== CTHT_0047240, Trafficking protein particle complex subunit BET3, Chaetomium thermophilum ==

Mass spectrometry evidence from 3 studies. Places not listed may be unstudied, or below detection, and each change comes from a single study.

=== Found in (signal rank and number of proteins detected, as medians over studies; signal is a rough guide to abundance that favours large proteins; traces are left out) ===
- cultured cells: no. 1900 of 5000 (1 study)
- mycelium: no. 2600 of 3700 (1 study)

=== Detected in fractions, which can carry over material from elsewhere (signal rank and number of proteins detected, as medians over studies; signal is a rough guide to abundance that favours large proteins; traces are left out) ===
- cultured cells, high-molecular-weight SEC fractions: no. 620 of 3000 (1 study)